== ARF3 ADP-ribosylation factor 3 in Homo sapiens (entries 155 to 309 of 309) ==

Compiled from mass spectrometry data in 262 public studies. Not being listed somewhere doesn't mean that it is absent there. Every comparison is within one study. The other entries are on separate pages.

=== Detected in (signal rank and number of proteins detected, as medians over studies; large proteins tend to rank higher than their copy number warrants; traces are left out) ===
• left atrium — no. 1300 of 5300 (1 study)
• ARPE-19 cells — no. 1500 of 6600 (2 studies, 730 to 2200)
• HFFF-TERT fibroblasts (Homo sapiens with Human betaherpesvirus 5) — no. 1400 of 6200 (1 study)
• BPH1 cells — no. 760 of 1600 (1 study)
• DLD-1 cells — no. 1800 of 8900 (3 studies, 230 to 5500)
• pericytes — no. 1600 of 6500 (1 study)
• circulating osteoprogenitor cells — no. 1100 of 2900 (1 study)
• SNU-423 cells — no. 1700 of 6600 (1 study)
• Hep3B2.1-7 cells — no. 1700 of 6600 (1 study)
• cartilage chondrocytes — no. 1200 of 3100 (1 study)
• iPSC-derived cardioids — no. 1400 of 4600 (1 study)
• proximal tubular epithelial cells — no. 1700 of 6400 (1 study)
• iPSC-derived neuronal cells — no. 1900 of 7600 (1 study)
• SUM159PT cells — no. 1800 of 6400 (2 studies, 830 to 2700)
• tumor — no. 1800 of 6200 (1 study)
• liver spheroids — no. 860 of 1500 (1 study)
• esophagus — no. 1300 of 3400 (1 study)
• astrocytes — no. 1700 of 5600 (1 study)
• MCF7 and T47D cells — no. 2000 of 7400 (1 study)
• T2 cells — no. 1600 of 4700 (1 study)
• skeletal muscle myotubes — no. 1400 of 3300 (1 study)
• synovial membrane — no. 2000 of 7000 (1 study)
• mesangial cells — no. 2100 of 6800 (1 study)
• neuroepithelial stem cells — no. 1400 of 3200 (1 study)
• pericytes (Homo sapiens with Human immunodeficiency virus 1 with Severe acute respiratory syndrome coronavirus 2) — no. 2000 of 6500 (1 study)
• SNU-C5 cells (Homo sapiens with Escherichia coli) — no. 2400 of 9100 (1 study)
• HepaRG cells — no. 1200 of 2200 (3 studies, 670 to 1400)
• bronchoalveolar lavage fluid — no. 1100 of 2000 (1 study)
• SK-BR-3 cells — no. 1900 of 5600 (1 study)
• A549-ACE2 cells (Homo sapiens with Severe acute respiratory syndrome coronavirus 2) — no. 2100 of 6300 (1 study)
• osteoblasts — no. 2200 of 7100 (1 study)
• SNU-C5 cells — no. 2400 of 8000 (1 study)
• 1321N1 cells — no. 2700 of 11000 (1 study)
• A549-ACE2 cells — no. 2100 of 6300 (1 study)
• astrocytes (Homo sapiens with Severe acute respiratory syndrome coronavirus 2) — no. 2000 of 5600 (1 study)
• pericytes (Homo sapiens with Severe acute respiratory syndrome coronavirus 2) — no. 2200 of 6500 (1 study)
• astrocytes (Homo sapiens with Human immunodeficiency virus 1 with Severe acute respiratory syndrome coronavirus 2) — no. 2100 of 5600 (1 study)
• aortic smooth muscle cells — no. 2100 of 5300 (1 study)
• monocyte-derived mature dendritic cells (Homo sapiens with Human alphaherpesvirus 1) — no. 1800 of 3900 (1 study)
• naive pluripotent stem cells — no. 2000 of 4300 (1 study)
• synovial fibroblasts — no. 1400 of 2200 (1 study)
• nasal mucosa — no. 2000 of 4000 (1 study)
• SW620 cells — no. 2600 of 6800 (2 studies, 250 to 4900)
• bone marrow mesenchymal stem cells — no. 2600 of 7100 (1 study)
• GSC456 glioblastoma stem cells — no. 2700 of 7000 (1 study)
• luminal progenitor cells — no. 2400 of 5800 (1 study)
• giant cell tumor of bone cells — no. 2900 of 7000 (1 study)
• dental plaque (microbial community with Homo sapiens) — no. 1700 of 2500 (1 study)
• osteosarcoma cells — no. 2900 of 7100 (1 study)
• mature monocyte-derived dendritic cells (Homo sapiens with human herpesvirus 2) — no. 2300 of 3800 (1 study)
• mature monocyte-derived dendritic cells (Homo sapiens with human herpesvirus 1) — no. 2300 of 3800 (1 study)
• CHME3 cells — no. 2300 of 3800 (1 study)
• thymus — no. 2100 of 3100 (1 study)
• perirhinal cortex — no. 2700 of 4900 (1 study)
• monocyte-derived mature dendritic cells — no. 2400 of 3800 (1 study)
• MDA-MB-231-LM2 cells — no. 2900 of 5600 (1 study)
• monocyte-derived mature dendritic cells (Homo sapiens with Human alphaherpesvirus 2) — no. 2500 of 3900 (1 study)
• municipal wastewater influent (microbial community with Homo sapiens) — no. 4100 of 9000 (1 study)
• HaCaT cells (Homo sapiens with Human alphaherpesvirus 1) — no. 3800 of 5800 (1 study)
• A431 cells — no. 5300 of 7900 (1 study)

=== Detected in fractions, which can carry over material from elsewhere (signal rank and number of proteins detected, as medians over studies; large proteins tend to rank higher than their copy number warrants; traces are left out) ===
• HUVEC, extracellular vesicles (Homo sapiens with Zika virus) — no. 25 of 660 (1 study)
• white matter, extracellular vesicles — no. 80 of 3500 (1 study)
• MT-2 cells, extracellular vesicles (Homo sapiens with human T-lymphotropic virus 1) — no. 37 of 570 (1 study)
• Expi293F cells, extracellular vesicles — no. 100 of 2900 (1 study)
• HPDE6-C7 cells, cell-derived extracellular matrix — no. 49 of 570 (1 study)
• JEG-3 cells, extracellular vesicles — no. 92 of 1600 (1 study)
• musculoskeletal amyloidoma, Congo red-positive regions — no. 43 of 260 (1 study)
• pancreatic cancer cell lines, cell surface — no. 230 of 3600 (1 study)
• saliva, extracellular vesicles — no. 120 of 900 (2 studies, 29 to 210)
• HEK293T cells, REEP5-positive ER membrane vesicles — no. 240 of 3700 (1 study)
• kidney organoids, extracellular matrix — no. 240 of 3500 (1 study)
• adipocytes, mitochondria — no. 200 of 2000 (1 study)
• PLB-985 cells, extracellular vesicles (Homo sapiens with Aspergillus fumigatus) — no. 190 of 1500 (1 study)
• PLB-985 cells, extracellular vesicles — no. 190 of 1500 (1 study)
• JEG-3 cells, extracellular vesicles (Homo sapiens with Zika virus) — no. 220 of 1600 (1 study)
• NB-19 cells, culture medium — no. 150 of 750 (1 study)
• 786-O cells, extracellular vesicles — no. 150 of 690 (1 study)
• A549 cells, early endosomes (Homo sapiens with Influenza A virus) — no. 500 of 7400 (1 study)
• MRC-5 cells, extracellular vesicles — no. 170 of 830 (1 study)
• H69AR cells, membranes — no. 170 of 830 (1 study)
• HEK293T cells, microsomes — no. 480 of 6400 (1 study)
• nasal epithelial cells, mucus — no. 390 of 4000 (1 study)
• lung, extracellular vesicles — no. 260 of 1800 (1 study)
• Kelly cells, culture medium — no. 170 of 690 (1 study)
• bronchial epithelial cells, mucus — no. 410 of 4000 (1 study)
• A549 cells, late endosomes (Homo sapiens with Influenza A virus) — no. 580 of 7200 (1 study)
• angular gyrus, sarkosyl-insoluble fraction — no. 430 of 4000 (1 study)
• glioma cells, extracellular vesicles — no. 220 of 980 (1 study)
• pancreatic cancer cell lines, nucleus — no. 360 of 2800 (1 study)
• 16HBE14o- cells, extracellular vesicles — no. 200 of 830 (1 study)
• MOLM-13 cells, mitochondria — no. 320 of 2100 (1 study)
• primary NK cells, extracellular vesicles — no. 300 of 1700 (1 study)
• glomerulus, extracellular matrix-enriched fraction — no. 240 of 1100 (1 study)
• glomerulus, cellular fraction — no. 360 of 2300 (1 study)
• Ewing sarcoma xenograft tumors, plasma membrane (Homo sapiens with Mus musculus) — no. 350 of 1800 (1 study)
• kidney tubulointerstitium, cellular fraction — no. 410 of 2000 (1 study)
• kidney tubulointerstitium, extracellular matrix-enriched fraction — no. 370 of 1500 (1 study)
• HEK293T cells, lysosomes — no. 520 of 2700 (1 study)
• HNSCC cell lines, culture medium — no. 550 of 3000 (1 study)
• Jurkat cells, extracellular vesicles — no. 440 of 1600 (1 study)
• middle frontal gyrus, membranes — no. 450 of 1700 (1 study)
• HEK293T cells, mitochondria — no. 570 of 2700 (1 study)
• NCCIT cells, membranes — no. 740 of 3400 (1 study)
• Man-13 embryonic stem cells, culture medium — no. 630 of 2300 (1 study)
• angular gyrus, Sarkosyl-soluble fraction — no. 860 of 4000 (1 study)
• pancreatic cancer cell lines, culture medium — no. 750 of 2900 (2 studies, 360 to 1100)
• metastatic melanoma tissue, extracellular vesicles — no. 1300 of 6000 (1 study)
• HEK293 cells, soluble fraction — no. 1100 of 4300 (1 study)
• lung cancer cell lines, culture medium — no. 1200 of 4100 (1 study)
• HBEC34-KT cells, culture medium — no. 1400 of 5000 (1 study)

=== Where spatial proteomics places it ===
• cytosol — SGBS adipocytes, SGBS preadipocytes

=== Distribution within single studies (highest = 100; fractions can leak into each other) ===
• PLC/PRF/5 cells 100, SNU-182 cells 74, SNU-387 cells 72, HuH-6 cells 68, down to HLE cells 31
• PLC/PRF/5 cells 100, SNU-182 cells 74, SNU-387 cells 72, Huh-6 cells 68, down to HLE cells 31
• fractions of DiFi cells: extracellular vesicles 100, heavy extracellular vesicles 29
• fractions of HEK293T cells: REEP5-positive ER membrane vesicles 100, microsomes 44, whole 38

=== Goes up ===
• COVID-19 patients vs healthy controls — high-abundance-protein-depleted serum from adult humans — 1.5x (n=7)
• 120 days of differentiation vs undifferentiated stem cells — human neocortex-derived neuroepithelial stem cell cultures — 1.7x (n=2)
• Barrett's esophagus vs normal esophagus — esophageal biopsies from humans — 3.6x (n=5)
• LYSET knockout vs wild type — lysosomes purified from human HEK293T cells — 2.1x (n=3)
• serum starvation (0.01% FBS, 1 day) vs complete medium — proliferative early-passage human IMR90 lung fibroblasts — 2.2x (n=3)
• hydrogen peroxide (2 h, lysed 24 h later) vs untreated — proliferative early-passage human IMR90 lung fibroblasts — 1.9x (n=3)
• Ngn2-induced neurons (18 days) vs hiPSCs — human hiPSC-derived Ngn2-induced neurons vs human hiPSCs — 2x (n=2)
• formalin-fixed paraffin-embedded vs fresh frozen preservation — WHO grade I meningioma tumour tissue from patients — 2.2x (n=8)

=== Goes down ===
• about 31-33 weeks vs about 20 weeks of gestation — albumin-depleted amniotic fluid from pregnant women — 1.4x (n=7)
• HIV-1 and SARS-CoV-2 co-infection vs mock — primary human brain astrocytes cultured from healthy cortical tissue — 1.4x (n=3)
• 60 days of differentiation vs undifferentiated stem cells — human neocortex-derived neuroepithelial stem cell cultures — 1.7x (n=3)
• 90 days of differentiation vs undifferentiated stem cells — human neocortex-derived neuroepithelial stem cell cultures — 2.5x (n=3)
• 25 µM mitragynine (24 h) vs DMSO vehicle — human HT-29 colorectal adenocarcinoma cells — 2.1x (n=5)
• 50 µM mitragynine (24 h) vs DMSO vehicle — human HT-29 colorectal adenocarcinoma cells — 1.6x (n=5)
• 10 mM FAC vs untreated — human Huh7 hepatoma cells — 1.5x (n=4)
• replicative senescent vs proliferative — NP-40-soluble fraction of human IMR90 lung fibroblasts — 1.9x (n=4)
• replicative senescent vs proliferative, both ATP-supplemented — NP-40-soluble fraction of human IMR90 lung fibroblasts — 2x (n=4)
• replicative senescent vs proliferative cells — human IMR90 lung fibroblasts — 2.3x (n=4)
• replicative senescence vs proliferative cells — human IMR90 lung fibroblasts — 2.6x (n=4)
• differentiation time point 10 vs time point 1 — human iPSC-derived NGN2-induced glutamatergic neurons — 5x (n=2)
• long-term estrogen deprivation vs parental regular medium — human MCF7 breast cancer cells — 1.9x (n=3)
• WEHI-092 (6 h) vs DMSO — human MDA-MB-231 breast cancer cells — 2.1x (n=5)
• radioresistant vs parental (radiosensitive) — human MDA-MB-231 triple-negative breast cancer cells — 6.4x (n=3)
• differentiation time point 10 vs time point 1 — human iPSC-derived patterned motor neurons — 2.4x (n=2)

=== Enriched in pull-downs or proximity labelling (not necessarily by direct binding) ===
• NCAP-GFP-His pull-down vs GFP-His alone, both after 100 µM arsenite for 1 h — anti-His pull-downs from human A549 lung carcinoma cells transfected with GFP-His-tagged constructs — 3.8x (n=3)
• TXNDC15-GFP pull-down vs control IP — GFP pull-downs from human cultured epithelial cells — 5.4x (n=2)
• BirA-ADAR1 p110 EAA mutant vs BirA-GFP, untreated — BioID proximity-labeling pull-downs from human Flp-In T-REx 293 cells — quantified only in p110 EAA untreated (n=3)
• BirA-ADAR1 p110 EAA mutant vs BirA-GFP, both interferon alpha 2a treated — BioID proximity-labeling pull-downs from human Flp-In T-REx 293 cells — quantified only in p110 EAA IFN (n=3)
• SLC12A6 pull-down vs GFP-SH control pull-down — Strep-Tactin pull-downs from human HEK293 cells with doxycycline-induced tagged protein expression — 6x (n=2)
• alkyne probe ABP865 pull-down vs DMSO — streptavidin pull-downs of probe-labelled HEK293 cell lysate — quantified only in Probe ABP865 (n=3)
• RIPK2-miniTurbo pull-down vs GFP-miniTurbo, both DMSO — streptavidin pull-downs of miniTurbo proximity labelling in human Flp-In T-REx 293 cells — 2.5x (n=3)
• BioID2-LRRK2 pull-down vs BioID2 tag alone — BioID2 streptavidin pull-downs from human HEK293T cells — 2.6x (n=9)
• TOMM22-FLAG pull-down vs empty vector pull-down — anti-FLAG pull-downs from mitochondria of human HEK293T cells — 2.4x (n=4)
• PP-2 probe (5 µM) vs null probe (20 µM) — biotin-azide Neutravidin pull-downs of photo-crosslinked probe-labelled proteins from human SJSA-1 cells — 2.2x (n=4)

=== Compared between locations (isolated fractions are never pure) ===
• nucleus vs cytosol, resting cells — Homo sapiens CD4+ T cells — 4.3x lower (n=3)
• membrane/organelle fraction vs cytosol, resting cells — Homo sapiens CD4+ T cells — 1.8x lower (n=3)
• supermeres vs extracellular vesicle pellet, 2D culture — conditioned medium of human DiFi colorectal cancer cells — 4.1x lower (n=3)
• supermeres vs extracellular vesicle pellet, 3D culture — conditioned medium of human DiFi colorectal cancer cells — 3x lower (n=3)
• non-vesicular fraction vs small EVs — conditioned medium of human DiFi colorectal cancer cells grown in a 3D hollow-fiber bioreactor — 18x lower (n=4)
• MCF-7 vs HEK293 cells — Homo sapiens — 1.5x higher (n=3)